Sus scrofa Cyclin-T1 (CCNT1) [A0A286ZQB6]

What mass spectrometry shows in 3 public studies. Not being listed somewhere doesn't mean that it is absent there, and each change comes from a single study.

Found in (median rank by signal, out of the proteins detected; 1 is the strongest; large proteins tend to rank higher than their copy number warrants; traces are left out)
- pancreas; #3200 of 6000 (1 study)
- anterior pituitary cells; #4400 of 6400 (1 study)
- pancreatic ductal organoids; #5200 of 8300 (1 study)